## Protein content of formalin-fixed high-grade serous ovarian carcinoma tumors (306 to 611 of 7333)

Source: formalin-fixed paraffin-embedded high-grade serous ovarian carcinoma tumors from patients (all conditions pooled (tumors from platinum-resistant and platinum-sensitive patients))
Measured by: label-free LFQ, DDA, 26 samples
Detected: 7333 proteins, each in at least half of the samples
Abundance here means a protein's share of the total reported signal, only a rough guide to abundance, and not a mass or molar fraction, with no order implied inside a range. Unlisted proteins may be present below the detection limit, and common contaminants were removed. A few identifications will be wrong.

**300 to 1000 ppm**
AARS1
ACAA2
ACADVL
ACAT1
ACLY
ACTR2
ADAR
AEBP1
AK2
AKR1A1
AKR1B1
ALDH18A1
ALDH2
ALDH7A1
ALDH9A1
ALYREF
ANP32A
ANXA11
ANXA4
ANXA7
AP2A1
AP2B1
APMAP
ARCN1
ARF4
ARHGAP1
ARHGDIA
ARPC2
ARPC3
ARPC4
ATP2A2
ATP5PO
ATP6V1A
B2M
BCAM
BCAP31
BGN
CAD
CAPN1
CAPNS1
CAPZA1
CAT
CBR1
CBX3
CCAR2
CCT7
CFB
CFH
CHD4
CLIC4
CNN2
CNN3
COL14A1
COPB1
COPB2
COPG1
CORO1A
CORO1B
COX4I1
COX5B
CP
CRABP2
CRIP1
CRIP2
CSRP1
CSTB
CTNNB1
CTNND1
CTTN
DBN1
DBNL
DCN
DDAH2
DDB1
DDX1
DDX3X/DDX3Y
DEFA3
DHX15
DLD
DLST
DNM2
DPP3
DPYSL2
DYNLL1
ECHS1
EEF1B2
EFTUD2
EIF2S1
EIF2S3/EIF2S3B
EIF3C/EIF3CL
EIF4B
EIF4H
ELAVL1
EPPK1
ERH
ESYT1
ETFA
ETFB
EZR
FABP5
FBLN1
FH
FLNC
FTH1
FTL
FUS
G3BP1
GBP1
GCN1
GFPT1
GNAI2
GNB2
GOT1
GOT2
GPX1
GRHPR
GSTO1
GTF2I
H2BC4
HCFC1
HK1
HMGA1
HMGB2
HMGN2
HNRNPA0
HNRNPF
HNRNPH3
HNRNPUL1
HPX
HSPA6
HSPH1
IARS1
IGHG2
IGHG3
IGHM
IGLL5
ITGB1
JUP
KCTD12
KHDRBS1
KIF5B
KTN1
LGALS3
LGALS3BP
LMAN1
LMNB2
LRP1
LRRC47
LRRC59
LTA4H
MACF1
MAPRE1
MTHFD1
MX1
MYH14
MYL12B
NOP56
NPEPPS
NSFL1C
OGDH
PAICS
PALLD
PCNA
PDCD6IP
PDLIM1
PDLIM5
PEDS1-UBE2V1
PFKL
PFKP
PGD
PGLS
PGM1
PLIN3
PLS3
POTEI
PPA1
PPP1CB
PPP2R1A
PRDX3
PRDX4
PRPF19
PSAP
PSMA1
PSMA5
PSMA6
PSMC2
PSMD2
PSME2
PTGES3
PUF60
PYGB
RAB11B/RAB11A
RAB1A
RAB6A
RAB7A
RAC1
RAD23B
RARS1
RBM14
RCC2
RHOA
RNF213
RNH1
RPL10
RPL11
RPL12
RPL13A
RPL14
RPL17
RPL18A
RPL19
RPL21
RPL22
RPL23
RPL24
RPL26
RPL27
RPL27A
RPL28
RPL29
RPL30
RPL31
RPL32
RPL34
RPL35
RPL35A
RPL9
RPN2
RPS10-NUDT3
RPS12
RPS15A
RPS17
RPS20
RPS21
RPS23
RPS26/RPS26P11
RTCB
RTN4
RUVBL1
RUVBL2
S100A13
S100A4
SARNP
SDHA
SEC31A
SELENBP1
SEPTIN11
SEPTIN2
SEPTIN7
SEPTIN9
SERBP1
SERPINB1
SF3A1
SF3B1
SF3B2
SF3B3
SFN
SHMT2
SLC25A13
SNRPD2
SNRPD3
SOD1
SOD2
SRI
SRRM2
SRRT
SRSF1
SRSF2
SRSF3
SRSF6
SSB
SSBP1
STMN1
SUB1
SUMO2
SUPT16H
SYNCRIP
TAF15
TARS1
THBS1
THBS2
TMPO
TMSB10
TNC
TNKS1BP1
TPD52L2
TPM2
TPR
TRAP1
TXNDC5
UBE2N/UBE2NL
UCHL1
UGDH
UGP2
UQCRC1
UQCRC2
USO1
USP5
VARS1
VAT1
VDAC1
VPS35
WARS1
XPO1
YWHAH
ZYX